Title: Streptomyces coelicolor trxA, Thioredoxin 1

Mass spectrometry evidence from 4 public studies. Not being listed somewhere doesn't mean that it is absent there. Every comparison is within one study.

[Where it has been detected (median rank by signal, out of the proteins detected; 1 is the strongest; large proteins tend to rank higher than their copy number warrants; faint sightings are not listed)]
cultured cells; no. 700 of 1900 (4 studies, 300 to 1200)

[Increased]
strain 2H1I vs wild type [Streptomyces coelicolor colonies grown on SFM agar]: 4.4-fold (n=3)
strain 8H1B vs wild type [Streptomyces coelicolor colonies grown on SFM agar]: 2-fold (n=3)
strain 9H1A vs wild type [Streptomyces coelicolor colonies grown on SFM agar]: 4.4-fold (n=3)
strain 9H1B vs wild type [Streptomyces coelicolor colonies grown on SFM agar]: 2-fold (n=3)

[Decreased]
41 h vs 29 h after inoculation (after vs before phosphate depletion) [mycelium of Streptomyces coelicolor M145 from batch fermentations]: 2-fold (n=3)